Homo sapiens FIBIN, Fin bud initiation factor homolog

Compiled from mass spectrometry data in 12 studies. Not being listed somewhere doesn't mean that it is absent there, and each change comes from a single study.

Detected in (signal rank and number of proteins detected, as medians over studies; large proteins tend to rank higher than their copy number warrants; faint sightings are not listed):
- articular cartilage; #560 of 3800 (2 studies, 260 to 860)
- NP/inner annulus fibrosus; #620 of 990 (1 study)
- mitral valve; #1700 of 3000 (1 study)
- aortic valve; #2200 of 3800 (1 study)
- midbrain organoids; #3000 of 6300 (1 study)
- articular chondrocytes; #3900 of 7200 (1 study)
- mesenchymal stem cells; #4000 of 6300 (1 study)
- thoracic aorta; #4600 of 6800 (1 study)

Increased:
- 10 µM TBBPA vs DMSO (8 days) — in vitro differentiated human SGBS adipocytes — quantified only in TBBPA 10 µM 8d (n=4)

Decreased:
- triple-negative breast tumor vs matched adjacent non-tumor tissue — surgically resected breast tissue from patients with triple-negative breast cancer — 2-fold (n=9)
- iPSC 201B7 vs parental dermal fibroblasts — human induced pluripotent stem cells 201B7 vs human dermal fibroblasts HDF1388 in culture — quantified only in Fibroblasts (n=3)